Title: Proteins captured by the biotinylated tricycloDNA phosphorothioate oligonucleotide TSB-T3 from human DMD muscle cell lysate, compared with beads alone (rows 1–390 of 781)

TSB-T3 is a tricycloDNA phosphorothioate oligonucleotide whose sequence differs from the dystrophin exon 51 splice-switching oligonucleotide, and it serves to test how sequence affects protein binding within one chemistry. The biotinylated oligonucleotide was immobilized on streptavidin magnetic beads and incubated with lysate from differentiated immortalized muscle cells from a Duchenne patient. The captured proteins were compared with those retained by beads alone.

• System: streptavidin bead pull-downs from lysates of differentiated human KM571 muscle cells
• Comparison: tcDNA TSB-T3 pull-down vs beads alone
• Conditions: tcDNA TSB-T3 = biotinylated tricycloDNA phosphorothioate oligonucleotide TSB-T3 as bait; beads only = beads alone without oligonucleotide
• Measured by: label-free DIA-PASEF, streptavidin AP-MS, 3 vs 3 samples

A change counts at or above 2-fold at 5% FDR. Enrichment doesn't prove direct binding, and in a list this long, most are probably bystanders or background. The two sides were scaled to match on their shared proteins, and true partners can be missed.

Of 1587 proteins compared, 781 were enriched.

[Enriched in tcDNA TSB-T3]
ATP-dependent RNA helicase A (DHX9): 28-fold, 2/2 agree; Cold-inducible RNA-binding protein (CIRBP): 28-fold, 2/2 agree; Protein FAM98A (FAM98A): 27-fold, 3/3 agree; Heterogeneous nuclear ribonucleoprotein Q (SYNCRIP): 26-fold, 3/3 agree; General transcription factor II-I (GTF2I): 26-fold, 2/2 agree; Non-POU domain-containing octamer-binding protein (NONO): 26-fold, 3/3 agree; Splicing factor, proline- and glutamine-rich (SFPQ): 25-fold, 2/2 agree; Small ribosomal subunit protein uS8 (RPS15A): 23-fold, 3/3 agree; Ras GTPase-activating protein-binding protein 1 (G3BP1): 23-fold, 2/2 agree; ATP-dependent RNA helicase DDX3X (DDX3X): 22-fold, 3/3 agree; Small ribosomal subunit protein uS19 (RPS15): 21-fold, 2/2 agree; Calcium/calmodulin-dependent protein kinase type II subunit delta (CAMK2D): 21-fold, 3/3 agree; THO complex subunit 4 (ALYREF): 21-fold, 2/2 agree; Small ribosomal subunit protein eS10 (RPS10): 20-fold, 3/3 agree; Large ribosomal subunit protein uL29 (RPL35): 20-fold, 3/3 agree; Caprin-1 (CAPRIN1): 19-fold, 2/2 agree; Probable ATP-dependent RNA helicase DDX5 (DDX5): 19-fold, 3/3 agree; Small ribosomal subunit protein eS19 (RPS19): 19-fold, 3/3 agree; Heterogeneous nuclear ribonucleoprotein U (HNRNPU): 19-fold, 3/3 agree; Small ribosomal subunit protein eS4, X isoform (RPS4X): 18-fold, 3/3 agree; Small ribosomal subunit protein eS24 (RPS24): 18-fold, 2/2 agree; KH domain-containing, RNA-binding, signal transduction-associated protein 1 (KHDRBS1): 17-fold, 2/2 agree; SRA stem-loop-interacting RNA-binding protein, mitochondrial (SLIRP): 17-fold, 2/2 agree; Leucine-rich PPR motif-containing protein, mitochondrial (LRPPRC): 17-fold, 3/3 agree; ATP-dependent RNA helicase DDX1 (DDX1): 16-fold, 3/3 agree; Heterogeneous nuclear ribonucleoprotein A1 (HNRNPA1): 16-fold, 3/3 agree; Heterogeneous nuclear ribonucleoprotein A0 (HNRNPA0): 16-fold, 2/2 agree; Interleukin enhancer-binding factor 3 (ILF3): 16-fold, 2/2 agree.
Large ribosomal subunit protein uL6 (RPL9): 16-fold, 3/3 agree; Small ribosomal subunit protein eS1 (RPS3A): 15-fold, 3/3 agree; Large ribosomal subunit protein uL24 (RPL26): 15-fold, 3/3 agree; SERPINE1 mRNA-binding protein 1 (SERBP1): 15-fold, 3/3 agree; Large ribosomal subunit protein eL37 (RPL37): 15-fold, 3/3 agree; Eukaryotic translation initiation factor 3 subunit C (EIF3C): 15-fold, 3/3 agree; Translation initiation factor eIF2B subunit delta (EIF2B4): 14-fold, 2/2 agree; Large ribosomal subunit protein uL5 (RPL11): 14-fold, 3/3 agree; RNA-splicing ligase RtcB homolog (RTCB): 14-fold, 3/3 agree; Rho guanine nucleotide exchange factor 2 (ARHGEF2): 14-fold, 2/2 agree; RNA-binding protein FUS (FUS): 14-fold, 2/2 agree; Eukaryotic translation initiation factor 3 subunit E (EIF3E): 14-fold, 3/3 agree; ATPase family AAA domain-containing protein 3A (ATAD3A): 14-fold, 2/2 agree; Small ribosomal subunit protein uS9 (RPS16): 14-fold, 3/3 agree; Large ribosomal subunit protein uL23 (RPL23A): 14-fold, 3/3 agree; Serine/arginine-rich splicing factor 7 (SRSF7): 14-fold, 2/2 agree; RNA-binding protein EWS (EWSR1): 13-fold, 3/3 agree; Heterogeneous nuclear ribonucleoproteins A2/B1 (HNRNPA2B1): 13-fold, 3/3 agree; Small ribosomal subunit protein uS17 (RPS11): 13-fold, 3/3 agree; Probable ATP-dependent RNA helicase DDX17 (DDX17): 12-fold, 3/3 agree; Small ribosomal subunit protein eS6 (RPS6): 12-fold, 3/3 agree; Small ribosomal subunit protein eS7 (RPS7): 12-fold, 3/3 agree; Eukaryotic translation initiation factor 3 subunit A (EIF3A): 12-fold, 3/3 agree; Ribosomal protein eL42-like (RPL36AL): 12-fold, 2/2 agree; Small ribosomal subunit protein uS7 (RPS5): 12-fold, 3/3 agree; Small ribosomal subunit protein uS5 (RPS2): 11-fold, 3/3 agree; Small ribosomal subunit protein uS15 (RPS13): 11-fold, 3/3 agree; Large ribosomal subunit protein uL22 (RPL17): 11-fold, 3/3 agree.
Kinesin-like protein KIF2A (KIF2A): 11-fold, 3/3 agree; Centrosomal protein of 170 kDa (CEP170): 11-fold, 2/2 agree; Small ribosomal subunit protein uS3 (RPS3): 11-fold, 3/3 agree; Transcriptional regulator protein Pur-beta (PURB): 11-fold, 3/3 agree; Eukaryotic translation initiation factor 3 subunit L (EIF3L): 11-fold, 3/3 agree; Interleukin enhancer-binding factor 2 (ILF2): 11-fold, 3/3 agree; RNA-binding protein FXR1 (FXR1): 10-fold, 2/2 agree; Junctional sarcoplasmic reticulum protein 1 (JSRP1): 10-fold, 3/3 agree; Eukaryotic translation initiation factor 3 subunit D (EIF3D): 10-fold, 3/3 agree; Y-box-binding protein 3 (YBX3): 9.8-fold, 3/3 agree; Eukaryotic translation initiation factor 3 subunit M (EIF3M): 9.7-fold, 2/2 agree; Heterogeneous nuclear ribonucleoprotein A3 (HNRNPA3): 9.6-fold, 2/2 agree; Eukaryotic translation initiation factor 3 subunit F (EIF3F): 9.6-fold, 2/2 agree; Eukaryotic translation initiation factor 3 subunit I (EIF3I): 9.4-fold, 3/3 agree; Small ribosomal subunit protein uS4 (RPS9): 9.3-fold, 3/3 agree; Small ribosomal subunit protein uS11 (RPS14): 9.3-fold, 3/3 agree; Large ribosomal subunit protein eL19 (RPL19): 9.2-fold, 3/3 agree; TATA-binding protein-associated factor 2N (TAF15): 9.1-fold, 2/2 agree; Large ribosomal subunit protein eL13 (RPL13): 8.9-fold, 3/3 agree; Large ribosomal subunit protein eL31 (RPL31): 8.8-fold, 3/3 agree; Dolichyl-diphosphooligosaccharide--protein glycosyltransferase subunit MAGT1 (MAGT1): 8.7-fold, 2/2 agree; Caveolae-associated protein 4 (CAVIN4): 8.7-fold, 3/3 agree; Ubiquitin-associated protein 2-like (UBAP2L): 8.5-fold, 3/3 agree; Polyadenylate-binding protein 4 (PABPC4): 8.4-fold, 3/3 agree; Microtubule-actin cross-linking factor 1, isoforms 1/2/3/4/5 (MACF1): 8.4-fold, 3/3 agree; Large ribosomal subunit protein uL15 (RPL27A): 8.4-fold, 3/3 agree; FMR1-interacting protein NUFIP2 (NUFIP2): 8.3-fold, 2/2 agree; Small ribosomal subunit protein uS13 (RPS18): 8.2-fold, 3/3 agree.
Serine/arginine-rich splicing factor 3 (SRSF3): 8.1-fold, 3/3 agree; Eukaryotic translation initiation factor 3 subunit B (EIF3B): 8-fold, 3/3 agree; Protein flightless-1 homolog (FLII): 8-fold, 3/3 agree; Cytoskeleton-associated protein 4 (CKAP4): 7.9-fold, 3/3 agree; Caveolae-associated protein 1 (CAVIN1): 7.7-fold, 3/3 agree; Small ribosomal subunit protein mS27 (MRPS27): 7.6-fold, 3/3 agree; Large ribosomal subunit protein uL14 (RPL23): 7.5-fold, 3/3 agree; Large ribosomal subunit protein eL30 (RPL30): 7.3-fold, 3/3 agree; ELAV-like protein 2 (ELAVL2): 7.3-fold, 2/2 agree; Golgi apparatus protein 1 (GLG1): 7.2-fold, 2/2 agree; Large ribosomal subunit protein eL29 (RPL29): 7.2-fold, 3/3 agree; Large ribosomal subunit protein eL42 (RPL36A): 7.2-fold, 3/3 agree; Small ribosomal subunit protein uS10 (RPS20): 7.1-fold, 3/3 agree; Heterogeneous nuclear ribonucleoprotein D0 (HNRNPD): 7.1-fold, 3/3 agree; Dolichol-phosphate mannosyltransferase subunit 1 (DPM1): 7-fold, 2/2 agree; Signal recognition particle subunit SRP72 (SRP72): 6.8-fold, 2/2 agree; Small ribosomal subunit protein eS17 (RPS17): 6.7-fold, 3/3 agree; Coatomer subunit alpha (COPA): 6.6-fold, 3/3 agree; Polyadenylate-binding protein 1 (PABPC1): 6.5-fold, 3/3 agree; ATP-dependent 6-phosphofructokinase, muscle type (PFKM): 6.5-fold, 3/3 agree; Probable ATP-dependent RNA helicase DDX6 (DDX6): 6.4-fold, 3/3 agree; Large ribosomal subunit protein eL21 (RPL21): 6.4-fold, 3/3 agree; Serine/threonine-protein kinase DCLK1 (DCLK1): 6.3-fold, 3/3 agree; Large ribosomal subunit protein eL24 (RPL24): 6.3-fold, 3/3 agree; AP-3 complex subunit beta-1 (AP3B1): 6.3-fold, 2/2 agree; Plectin (PLEC): 6.3-fold, 3/3 agree; Putative small nuclear ribonucleoprotein G-like protein 15 (SNRPGP15/SNRPG): 6.3-fold, 2/2 agree; Branched-chain alpha-ketoacid dehydrogenase kinase (BCKDK): 6.1-fold, 2/2 agree.
Transmembrane glycoprotein NMB (GPNMB): 5.8-fold, 3/3 agree; Protein LSM12 (LSM12): 5.8-fold, 3/3 agree; Large ribosomal subunit protein uL16 (RPL10): 5.6-fold, 3/3 agree; Nebulin (NEB): 5.4-fold, 2/2 agree; Pre-B-cell leukemia transcription factor-interacting protein 1 (PBXIP1): 5.3-fold, 3/3 agree; ATP synthase peripheral stalk subunit OSCP, mitochondrial (ATP5PO): 5.3-fold, 3/3 agree; Large ribosomal subunit protein mL48 (MRPL48): 5.3-fold, 2/2 agree; Small nuclear ribonucleoprotein-associated proteins B and B' (SNRPB): 5.3-fold, 3/3 agree; Small ribosomal subunit protein uS12 (RPS23): 5.2-fold, 3/3 agree; RNA-binding protein 14 (RBM14): 5.2-fold, 2/2 agree; Cleavage and polyadenylation specificity factor subunit 7 (CPSF7): 5.2-fold, 3/3 agree; Ribosome-binding protein 1 (RRBP1): 5.2-fold, 2/2 agree; Transcriptional activator protein Pur-alpha (PURA): 5.1-fold, 2/2 agree; ATP-dependent 6-phosphofructokinase, platelet type (PFKP): 5.1-fold, 2/2 agree; Small ribosomal subunit protein eS26 (RPS26): 5.1-fold, 3/3 agree; Splicing factor 1 (SF1): 5-fold, 2/2 agree; Serine/threonine-protein phosphatase PGAM5, mitochondrial (PGAM5): 5-fold, 2/2 agree; Leucine-rich repeat flightless-interacting protein 1 (LRRFIP1): 4.9-fold, 3/3 agree; Large ribosomal subunit protein uL13 (RPL13A): 4.9-fold, 3/3 agree; Small ribosomal subunit protein eS27 (RPS27): 4.8-fold, 3/3 agree; Large ribosomal subunit protein eL32 (RPL32): 4.8-fold, 3/3 agree; U1 small nuclear ribonucleoprotein A (SNRPA): 4.8-fold, 2/2 agree; AP-2 complex subunit alpha-1 (AP2A1): 4.7-fold, 2/2 agree; Ataxin-2-like protein (ATXN2L): 4.7-fold, 2/2 agree; Desmin (DES): 4.7-fold, 3/3 agree; Signal-induced proliferation-associated protein 1 (SIPA1): 4.6-fold, 2/2 agree; Small ribosomal subunit protein eS8 (RPS8): 4.6-fold, 3/3 agree; ATP synthase F(1) complex subunit gamma, mitochondrial (ATP5F1C): 4.6-fold, 3/3 agree.
AP-2 complex subunit mu (AP2M1): 4.5-fold, 2/2 agree; Vimentin (VIM): 4.3-fold, 3/3 agree; Acyl-coenzyme A thioesterase 9, mitochondrial (ACOT9): 4.3-fold, 2/2 agree; Large ribosomal subunit protein uL30 (RPL7): 4.3-fold, 3/3 agree; Large ribosomal subunit protein eL27 (RPL27): 4.2-fold, 2/2 agree; Large ribosomal subunit protein eL34 (RPL34): 4.2-fold, 3/3 agree; Large ribosomal subunit protein uL3 (RPL3): 4.2-fold, 3/3 agree; Heterogeneous nuclear ribonucleoprotein H (HNRNPH1): 4.1-fold, 3/3 agree; NADH dehydrogenase [ubiquinone] iron-sulfur protein 5 (NDUFS5): 4-fold, 2/2 agree; Large ribosomal subunit protein eL20 (RPL18A): 4-fold, 3/3 agree; Ras GTPase-activating-like protein IQGAP1 (IQGAP1): 4-fold, 3/3 agree; Splicing factor U2AF 35 kDa subunit (U2AF1): 3.9-fold, 3/3 agree; Unconventional myosin-XVIIIb (MYO18B): 3.9-fold, 2/2 agree; Nestin (NES): 3.9-fold, 3/3 agree; Mitochondrial import receptor subunit TOM20 homolog (TOMM20): 3.9-fold, 2/2 agree; Large ribosomal subunit protein eL33 (RPL35A): 3.9-fold, 3/3 agree; Large ribosomal subunit protein eL39 (RPL39): 3.9-fold, 2/2 agree; Nucleolin (NCL): 3.9-fold, 3/3 agree; Regulator of nonsense transcripts 1 (UPF1): 3.8-fold, 2/2 agree; Small nuclear ribonucleoprotein Sm D2 (SNRPD2): 3.8-fold, 2/2 agree; ADP/ATP translocase 2 (SLC25A5): 3.8-fold, 3/3 agree; Serine/arginine-rich splicing factor 5 (SRSF5): 3.8-fold, 2/2 agree; Kelch-like protein 40 (KLHL40): 3.8-fold, 3/3 agree; Synaptopodin 2-like protein (SYNPO2L): 3.8-fold, 3/3 agree; Large ribosomal subunit protein eL28 (RPL28): 3.8-fold, 3/3 agree; Eukaryotic translation initiation factor 4 gamma 1 (EIF4G1): 3.7-fold, 3/3 agree; Large ribosomal subunit protein mL46 (MRPL46): 3.7-fold, 2/2 agree; ADP/ATP translocase 1 (SLC25A4): 3.7-fold, 3/3 agree.
Heterogeneous nuclear ribonucleoprotein H3 (HNRNPH3): 3.6-fold, 2/2 agree; Large ribosomal subunit protein uL1 (RPL10A): 3.6-fold, 3/3 agree; Protein argonaute-2 (AGO2): 3.5-fold, 2/2 agree; YTH domain-containing family protein 2 (YTHDF2): 3.5-fold, 2/2 agree; Calsequestrin-2 (CASQ2): 3.5-fold, 3/3 agree; Ubiquitin-like FUBI-ribosomal protein eS30 fusion protein (FAU): 3.5-fold, 3/3 agree; Large ribosomal subunit protein uL2 (RPL8): 3.4-fold, 3/3 agree; Aminoacyl tRNA synthase complex-interacting multifunctional protein 2 (AIMP2): 3.4-fold, 2/2 agree; Syncoilin (SYNC): 3.4-fold, 3/3 agree; Microtubule-associated protein 4 (MAP4): 3.4-fold, 3/3 agree; Cysteine-rich protein 2 (CRIP2): 3.4-fold, 3/3 agree; Laminin subunit beta-2 (LAMB2): 3.4-fold, 2/2 agree; Large ribosomal subunit protein eL14 (RPL14): 3.4-fold, 3/3 agree; Heterogeneous nuclear ribonucleoprotein K (HNRNPK): 3.4-fold, 3/3 agree; Large ribosomal subunit protein uL10 (RPLP0): 3.4-fold, 3/3 agree; LIM domain only protein 7 (LMO7): 3.4-fold, 3/3 agree; Very-long-chain enoyl-CoA reductase (TECR): 3.4-fold, 3/3 agree; ER lumen protein-retaining receptor 1 (KDELR1): 3.3-fold, 2/2 agree; Beta-1-syntrophin (SNTB1): 3.3-fold, 3/3 agree; ATP-dependent 6-phosphofructokinase, liver type (PFKL): 3.3-fold, 3/3 agree; Saccharopine dehydrogenase-like oxidoreductase (SCCPDH): 3.3-fold, 3/3 agree; Splicing factor U2AF 65 kDa subunit (U2AF2): 3.2-fold, 3/3 agree; Cold shock domain-containing protein E1 (CSDE1): 3.2-fold, 2/2 agree; RNA-binding protein 39 (RBM39): 3.1-fold, 2/2 agree; Small nuclear ribonucleoprotein Sm D3 (SNRPD3): 3.1-fold, 2/2 agree; Utrophin (UTRN): 3.1-fold, 2/2 agree; Actin-binding LIM protein 3 (ABLIM3): 3-fold, 2/2 agree.

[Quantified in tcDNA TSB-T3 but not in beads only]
Ras GTPase-activating protein-binding protein 2 (G3BP2): 3/3 replicates; Heterogeneous nuclear ribonucleoprotein R (HNRNPR): 3/3 replicates; 5'-3' exoribonuclease 2 (XRN2): 3/3 replicates; Protein LSM14 homolog A (LSM14A): 3/3 replicates; mRNA cap guanine-N(7) methyltransferase (RNMT): 3/3 replicates; ELAV-like protein 1 (ELAVL1): 3/3 replicates; Mannosyl-oligosaccharide glucosidase (MOGS): 3/3 replicates; Protein PRRC2C (PRRC2C): 3/3 replicates; Eukaryotic translation initiation factor 3 subunit G (EIF3G): 3/3 replicates; Small ribosomal subunit protein uS7m (MRPS7): 3/3 replicates; Constitutive coactivator of PPAR-gamma-like protein 1 (FAM120A): 3/3 replicates; La-related protein 4 (LARP4): 3/3 replicates; Nuclear factor 1 C-type (NFIC): 3/3 replicates; GRB10-interacting GYF protein 2 (GIGYF2): 3/3 replicates.
Heterogeneous nuclear ribonucleoprotein H2 (HNRNPH2): 3/3 replicates; Small ribosomal subunit protein uS15m (MRPS15): 3/3 replicates; Spermatid perinuclear RNA-binding protein (STRBP): 3/3 replicates; Small ribosomal subunit protein uS11m (MRPS11): 3/3 replicates; ATP-dependent RNA helicase DDX3Y (DDX3Y): 3/3 replicates; H(+)/Cl(-) exchange transporter 7 (CLCN7): 3/3 replicates; Numb-like protein (NUMBL): 3/3 replicates; Phenylalanine--tRNA ligase alpha subunit (FARSA): 3/3 replicates; TBC1 domain family member 1 (TBC1D1): 3/3 replicates; Liprin-beta-1 (PPFIBP1): 3/3 replicates; La-related protein 1 (LARP1): 3/3 replicates; Heterogeneous nuclear ribonucleoprotein U-like protein 1 (HNRNPUL1): 3/3 replicates; Myotubularin-related protein 5 (SBF1): 3/3 replicates; Casein kinase I isoform alpha (CSNK1A1): 3/3 replicates.
Double-stranded RNA-binding protein Staufen homolog 1 (STAU1): 3/3 replicates; U1 small nuclear ribonucleoprotein 70 kDa (SNRNP70): 3/3 replicates; Ubiquitin carboxyl-terminal hydrolase 10 (USP10): 3/3 replicates; Replication protein A 70 kDa DNA-binding subunit (RPA1): 3/3 replicates; Heterogeneous nuclear ribonucleoprotein L-like (HNRNPLL): 3/3 replicates; Paraspeckle component 1 (PSPC1): 3/3 replicates; Armadillo repeat-containing X-linked protein 1 (ARMCX1): 3/3 replicates; Small ribosomal subunit protein mS29 (DAP3): 3/3 replicates; Sphingosine-1-phosphate lyase 1 (SGPL1): 3/3 replicates; U4/U6 small nuclear ribonucleoprotein Prp31 (PRPF31): 3/3 replicates; Activating signal cointegrator 1 complex subunit 3 (ASCC3): 3/3 replicates; Tripartite motif-containing protein 3 (TRIM3): 3/3 replicates; Obscurin-like protein 1 (OBSL1): 3/3 replicates; Pre-mRNA-processing factor 19 (PRPF19): 3/3 replicates.
Transformer-2 protein homolog beta (TRA2B): 3/3 replicates; Small ribosomal subunit protein bS1m (MRPS28): 3/3 replicates; MAP7 domain-containing protein 1 (MAP7D1): 3/3 replicates; CLIP-associating protein 1 (CLASP1): 3/3 replicates; Uncharacterized protein C11orf98 (C11orf98): 3/3 replicates; Protein PRRC2A (PRRC2A): 3/3 replicates; RNA-binding protein NOB1 (NOB1): 3/3 replicates; Activating signal cointegrator 1 complex subunit 2 (ASCC2): 3/3 replicates; DNA-3-methyladenine glycosylase (MPG): 3/3 replicates; Serine/threonine-protein kinase MARK2 (MARK2): 3/3 replicates; V-type proton ATPase subunit D (ATP6V1D): 3/3 replicates; SH3 and cysteine-rich domain-containing protein 3 (STAC3): 3/3 replicates; Adenylate kinase isoenzyme 5 (AK5): 3/3 replicates; Heterogeneous nuclear ribonucleoprotein U-like protein 2 (HNRNPUL2): 3/3 replicates.
Ferrochelatase, mitochondrial (FECH): 3/3 replicates; Collagen alpha-1(VIII) chain (COL8A1): 3/3 replicates; Protein FAM98B (FAM98B): 3/3 replicates; Atypical kinase COQ8A, mitochondrial (COQ8A): 3/3 replicates; Polymerase delta-interacting protein 3 (POLDIP3): 3/3 replicates; La-related protein 4B (LARP4B): 3/3 replicates; SPATS2-like protein (SPATS2L): 3/3 replicates; Calcium uptake protein 1, mitochondrial (MICU1): 3/3 replicates; Small ribosomal subunit protein mS39 (PTCD3): 3/3 replicates; SLAIN motif-containing protein 2 (SLAIN2): 3/3 replicates; SUN domain-containing protein 2 (SUN2): 3/3 replicates; Rab11 family-interacting protein 5 (RAB11FIP5): 3/3 replicates; Procollagen galactosyltransferase 1 (COLGALT1): 3/3 replicates; Kinesin-like protein KIF1C (KIF1C): 3/3 replicates.
KN motif and ankyrin repeat domain-containing protein 2 (KANK2): 3/3 replicates; ARF GTPase-activating protein GIT2 (GIT2): 3/3 replicates; Muscleblind-like protein 1 (MBNL1): 3/3 replicates; StAR-related lipid transfer protein 13 (STARD13): 3/3 replicates; AP-1 complex subunit gamma-1 (AP1G1): 3/3 replicates; Scaffold attachment factor B1 (SAFB): 3/3 replicates; Tight junction protein 2 (TJP2): 3/3 replicates; Serine/threonine-protein kinase D1 (PRKD1): 3/3 replicates; LEM domain-containing protein 2 (LEMD2): 3/3 replicates; Peroxisomal 2,4-dienoyl-CoA reductase [(3E)-enoyl-CoA-producing] (DECR2): 3/3 replicates; GRAM domain-containing protein 2B (GRAMD2B): 3/3 replicates; Semaphorin-3C (SEMA3C): 3/3 replicates; Eukaryotic translation initiation factor 4E type 2 (EIF4E2): 3/3 replicates; Tyrosine-protein kinase Yes (YES1): 3/3 replicates.
Matrin-3 (MATR3): 3/3 replicates; Collagen alpha-1(XVIII) chain (COL18A1): 3/3 replicates; Cell death regulator Aven (AVEN): 3/3 replicates; Nuclear factor 1 X-type (NFIX): 3/3 replicates; Pleckstrin homology domain-containing family A member 6 (PLEKHA6): 3/3 replicates; Nuclear RNA export factor 1 (NXF1): 3/3 replicates; Tyrosine-protein phosphatase non-receptor type 21 (PTPN21): 3/3 replicates; Nucleolar protein 9 (NOP9): 3/3 replicates; Dimethyladenosine transferase (DIMT1): 3/3 replicates; CCN family member 1 (CCN1): 3/3 replicates; ATP-dependent DNA/RNA helicase DHX36 (DHX36): 3/3 replicates; Peptide deformylase, mitochondrial (PDF): 3/3 replicates; Nucleolar transcription factor 1 (UBTF): 3/3 replicates; Ataxin-2 (ATXN2): 3/3 replicates.
Patatin-like phospholipase domain-containing protein 6 (PNPLA6): 3/3 replicates; Thyroid hormone receptor-associated protein 3 (THRAP3): 3/3 replicates; Large ribosomal subunit protein uL14m (MRPL14): 3/3 replicates; ATP-binding cassette sub-family F member 2 (ABCF2): 3/3 replicates; Casein kinase I isoform epsilon (CSNK1E): 3/3 replicates; Large ribosomal subunit protein uL11m (MRPL11): 3/3 replicates; Tudor-interacting repair regulator protein (NUDT16L1): 3/3 replicates; Tight junction protein 1 (TJP1): 3/3 replicates; rRNA methyltransferase 1, mitochondrial (MRM1): 3/3 replicates; Small ribosomal subunit protein mS31 (MRPS31): 3/3 replicates; Filamin-A-interacting protein 1 (FILIP1): 3/3 replicates; Small ribosomal subunit protein uS12m (MRPS12): 3/3 replicates; Small ribosomal subunit protein bS16m (MRPS16): 3/3 replicates; GTP-binding protein RAD (RRAD): 3/3 replicates.
ATP-dependent RNA helicase DHX30 (DHX30): 3/3 replicates; tRNA 2'-phosphotransferase 1 (TRPT1): 3/3 replicates; ATP-dependent zinc metalloprotease YME1L1 (YME1L1): 3/3 replicates; RNA-binding protein 26 (RBM26): 3/3 replicates; SH3 and PX domain-containing protein 2A (SH3PXD2A): 3/3 replicates; Pre-rRNA-processing protein TSR1 homolog (TSR1): 3/3 replicates; Intracellular hyaluronan-binding protein 4 (HABP4): 3/3 replicates; Protein LSM14 homolog B (LSM14B): 3/3 replicates; Protein Red (IK): 3/3 replicates; Liprin-alpha-1 (PPFIA1): 3/3 replicates; RNA demethylase ALKBH5 (ALKBH5): 3/3 replicates; Small ribosomal subunit protein uS2m (MRPS2): 3/3 replicates; Progranulin (GRN): 3/3 replicates; Protein cordon-bleu (COBL): 3/3 replicates.
Small ribosomal subunit protein uS9m (MRPS9): 3/3 replicates; Small ribosomal subunit protein mS25 (MRPS25): 3/3 replicates; Heterogeneous nuclear ribonucleoprotein A/B (HNRNPAB): 3/3 replicates; Calcium uptake protein 2, mitochondrial (MICU2): 3/3 replicates; Lariat debranching enzyme (DBR1): 3/3 replicates; Fibroblast growth factor 2 (FGF2): 3/3 replicates; Constitutive coactivator of PPAR-gamma-like protein 2 (FAM120C): 3/3 replicates; Partitioning defective 3 homolog (PARD3): 3/3 replicates; Insulin-like growth factor 2 (IGF2): 3/3 replicates; Ribosomal protein eS27-like (RPS27L): 3/3 replicates; Small ribosomal subunit protein mS26 (MRPS26): 3/3 replicates; AP-1 complex subunit mu-1 (AP1M1): 3/3 replicates; Activating signal cointegrator 1 complex subunit 1 (ASCC1): 3/3 replicates; Small ribosomal subunit protein uS3m (MRPS24): 3/3 replicates.
Coiled-coil domain-containing protein 9B (CCDC9B): 3/3 replicates; Aspartyl/asparaginyl beta-hydroxylase (ASPH): 3/3 replicates; Laminin subunit gamma-1 (LAMC1): 3/3 replicates; Protein Smaug homolog 1 (SAMD4A): 3/3 replicates; Ribosomal protein uL24-like (RPL26L1): 3/3 replicates; Peroxidasin homolog (PXDN): 3/3 replicates; Large ribosomal subunit protein uL22m (MRPL22): 3/3 replicates; 1-phosphatidylinositol 4,5-bisphosphate phosphodiesterase delta-3 (PLCD3): 3/3 replicates; 5'-3' exoribonuclease 1 (XRN1): 3/3 replicates; Regulator of nonsense transcripts 2 (UPF2): 3/3 replicates; Cytoskeleton-associated protein 5 (CKAP5): 3/3 replicates; Rapamycin-insensitive companion of mTOR (RICTOR): 3/3 replicates; Signal recognition particle subunit SRP68 (SRP68): 3/3 replicates; Probable ATP-dependent RNA helicase DDX28 (DDX28): 3/3 replicates.
Protein SDA1 homolog (SDAD1): 3/3 replicates; Activating signal cointegrator 1 (TRIP4): 3/3 replicates; CDKN2A-interacting protein (CDKN2AIP): 3/3 replicates; Coatomer subunit epsilon (COPE): 3/3 replicates; RNA-binding protein FXR2 (FXR2): 3/3 replicates; Constitutive coactivator of peroxisome proliferator-activated receptor gamma (FAM120B): 3/3 replicates; Polypyrimidine tract-binding protein 1 (PTBP1): 3/3 replicates; Focadhesin (FOCAD): 3/3 replicates; Cytoplasmic 60S subunit biogenesis factor ZNF622 (ZNF622): 3/3 replicates; Bcl-2-associated transcription factor 1 (BCLAF1): 3/3 replicates; Probable ATP-dependent RNA helicase DDX47 (DDX47): 3/3 replicates; DNA replication licensing factor MCM5 (MCM5): 3/3 replicates; Nuclear receptor coactivator 5 (NCOA5): 3/3 replicates; ADP/ATP translocase 3 (SLC25A6): 3/3 replicates.
Phostensin (PPP1R18): 3/3 replicates; Liprin-alpha-4 (PPFIA4): 3/3 replicates; Insulin-like growth factor-binding protein 5 (IGFBP5): 3/3 replicates; DNA-directed RNA polymerase II subunit RPB2 (POLR2B): 3/3 replicates; Centrosomal protein of 170 kDa protein B (CEP170B): 3/3 replicates; Cell migration-inducing and hyaluronan-binding protein (CEMIP): 3/3 replicates; 18S rRNA (guanine-N(7))-methyltransferase (BUD23): 3/3 replicates; Striated muscle preferentially expressed protein kinase (SPEG): 3/3 replicates; Zinc finger CCCH-type antiviral protein 1 (ZC3HAV1): 3/3 replicates; Unconventional myosin-Ie (MYO1E): 3/3 replicates; Mothers against decapentaplegic homolog 3 (SMAD3): 3/3 replicates; Large ribosomal subunit protein mL62 (MRPL58): 3/3 replicates; GTP-binding protein 4 (GTPBP4): 3/3 replicates; Nitric oxide-associated protein 1 (NOA1): 3/3 replicates.
Heparan sulfate 2-O-sulfotransferase 1 (HS2ST1): 3/3 replicates; TAR DNA-binding protein 43 (TARDBP): 3/3 replicates; Poly(A) RNA polymerase, mitochondrial (MTPAP): 3/3 replicates; Teneurin-3 (TENM3): 3/3 replicates; DNA ligase 3 (LIG3): 3/3 replicates; Peroxisomal bifunctional enzyme (EHHADH): 3/3 replicates; Probable ATP-dependent RNA helicase DDX49 (DDX49): 3/3 replicates; Segment polarity protein dishevelled homolog DVL-3 (DVL3): 3/3 replicates; Tissue-type plasminogen activator (PLAT): 3/3 replicates; Replication protein A 32 kDa subunit (RPA2): 3/3 replicates; CLIP-associating protein 2 (CLASP2): 3/3 replicates; Large ribosomal subunit protein uL15m (MRPL15): 3/3 replicates; Small ribosomal subunit protein uS5m (MRPS5): 3/3 replicates.

DHX9, CIRBP, FAM98A, hnRNP Q, GTF2I, NONO and SFPQ are among the strongest binders, with KHDRBS1 (Sam68), ILF3 and many ribosomal proteins also enriched. Muscle structural proteins such as desmin and plectin show only modest enrichment and may reflect the abundance of these proteins in differentiated muscle cells. Binding in lysate may include proteins bridged by RNA.